== Canis lupus ZDHHC6 (Palmitoyltransferase) ==

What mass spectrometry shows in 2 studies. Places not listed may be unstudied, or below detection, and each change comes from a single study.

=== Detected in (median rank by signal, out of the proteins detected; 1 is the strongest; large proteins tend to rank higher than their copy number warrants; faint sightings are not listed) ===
endothelial colony-forming cells: rank 4500 of 7200 (1 study)

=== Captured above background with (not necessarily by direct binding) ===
anti-GFP pull-downs from MDCK-C7 cells expressing tagged human claudins or GFP; claudin 1 pull-down vs GFP alone: quantified only in Claudin 1 (n=4)
anti-GFP pull-downs from MDCK-C7 cells expressing tagged human claudins or GFP; claudin 18.1 pull-down vs GFP alone: quantified only in Claudin 18.1 (n=4)
anti-GFP pull-downs from MDCK-C7 cells expressing tagged human claudins or GFP; claudin 18.2 pull-down vs GFP alone: quantified only in Claudin 18.2 (n=4)
anti-GFP pull-downs from MDCK-C7 cells expressing tagged human claudins or GFP; claudin 2 pull-down vs GFP alone: quantified only in Claudin 2 (n=4)
anti-GFP pull-downs from MDCK-C7 cells expressing tagged human claudins or GFP; claudin 5 pull-down vs GFP alone: 3.6× (n=4)